## HYOU1 (Hypoxia up-regulated 1), Sus scrofa

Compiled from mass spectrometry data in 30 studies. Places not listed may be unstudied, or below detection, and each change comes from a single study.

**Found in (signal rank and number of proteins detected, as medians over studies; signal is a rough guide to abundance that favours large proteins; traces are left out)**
• pituitary gland | #34 of 6400 (1 study)
• anterior pituitary cells | #39 of 6400 (1 study)
• granulosa cells | #42 of 3700 (2 studies, 41 to 42)
• IPEC-J2 cells | #46 of 2000 (1 study)
• endometrium | #77 of 5100 (1 study)
• IPEC-J2 cells (Sus scrofa with Salmonella enterica) | #49 of 2100 (1 study)
• pancreas | #160 of 6500 (2 studies, 140 to 190)
• jejunum (Sus scrofa domesticus with Porcine epidemic diarrhea virus) | #96 of 1300 (1 study)
• jejunum | #130 of 1300 (1 study)
• duodenum | #290 of 3500 (1 study)
• cerebral cortex | #340 of 4600 (1 study)
• pancreatic ductal organoids | #480 of 8300 (1 study)
• peripheral blood mononuclear cells | #280 of 2800 (1 study)
• breast | #260 of 2200 (1 study)
• liver | #380 of 3700 (2 studies, 250 to 510)
• stomach pylorus | #350 of 3000 (1 study)
• caudate nucleus | #520 of 5100 (1 study)
• lung lower lobe | #430 of 3200 (1 study)
• lung upper lobe | #420 of 2900 (1 study)
• jejunum | #490 of 3500 (1 study)
• ileum | #480 of 3300 (1 study)
• distal colon | #480 of 3200 (1 study)
• airway leukocytes | #430 of 2400 (1 study)
• cecum | #530 of 3500 (1 study)
• proximal colon | #550 of 3500 (1 study)
• left atrium | #680 of 5200 (1 study)
• left ventricle | #680 of 5000 (1 study)
• stomach fundus | #490 of 2400 (1 study)
• right atrium | #720 of 5200 (1 study)
• lung | #690 of 4200 (2 studies, 440 to 930)
• kidney | #620 of 3300 (1 study)
• right ventricle | #800 of 5000 (1 study)
• lung | #1000 of 4600 (1 study)
• blood plasma | #500 of 1000 (1 study)
• glomerulus | #600 of 1400 (1 study)
• heart left ventricle | #1100 of 3500 (1 study)
• skeletal muscle | #1200 of 3000 (1 study)
• fermented sausage (Sus scrofa with Lactococcus lactis) | #1100 of 1900 (1 study)
• longissimus dorsi muscle | #2100 of 5100 (1 study)
• artery | #1400 of 2100 (1 study)
• heart | #1500 of 2400 (1 study)

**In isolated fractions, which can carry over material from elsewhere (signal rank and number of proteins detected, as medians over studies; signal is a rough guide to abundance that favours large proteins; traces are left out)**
• liver, microsomes | #160 of 1800 (1 study)
• breast, decellularized extracellular matrix | #360 of 1300 (1 study)

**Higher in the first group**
• Duchenne muscular dystrophy model (DMD exon 52 deletion) vs wild type, in skeletal muscle (tibialis cranialis) of 3.5-month-old pigs: 1.6× (n=3)